**Effect of intermittent time-restricted feeding on heart mitochondria of Bdh1 knockout mice**

Mice lacking BDH1 in heart and skeletal muscle were placed on intermittent time-restricted feeding or ad libitum feeding, and heart mitochondria were isolated for proteomics. Without BDH1 these hearts cannot oxidize beta-hydroxybutyrate, so the comparison shows how restricted feeding remodels mitochondria when ketone use is blocked.

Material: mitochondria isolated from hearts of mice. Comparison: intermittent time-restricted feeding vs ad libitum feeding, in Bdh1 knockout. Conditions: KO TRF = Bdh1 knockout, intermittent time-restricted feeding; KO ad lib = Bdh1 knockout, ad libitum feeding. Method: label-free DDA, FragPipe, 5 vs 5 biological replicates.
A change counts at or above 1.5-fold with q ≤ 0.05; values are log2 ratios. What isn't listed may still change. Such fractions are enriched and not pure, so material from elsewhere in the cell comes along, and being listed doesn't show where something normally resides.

Of 805 proteins tested, 3 were higher and 4 lower in “KO TRF” than in “KO ad lib”.

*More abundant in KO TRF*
• Large ribosomal subunit protein uL30m (Mrpl30) [Q9D7N6]; +1.6
• NADPH:adrenodoxin oxidoreductase, mitochondrial (Fdxr) [Q61578]; +1.5
• NAD-dependent protein deacetylase sirtuin-3 (Sirt3) [Q8R104]; +0.8

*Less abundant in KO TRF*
• Aldose reductase-related protein 2 (Akr1b8) [P45377]; -1.6
• Acyl-protein thioesterase 1 (Lypla1) [P97823]; -1.1
• Enoyl-CoA hydratase domain-containing protein 3, mitochondrial (Echdc3) [Q9D7J9]; -0.8
• Epimerase family protein SDR39U1 (Sdr39u1) [Q5M8N4]; -0.6

The mitochondrial deacetylase Sirt3 and adrenodoxin reductase Fdxr rise with restricted feeding, while Akr1b8 and Lypla1 fall.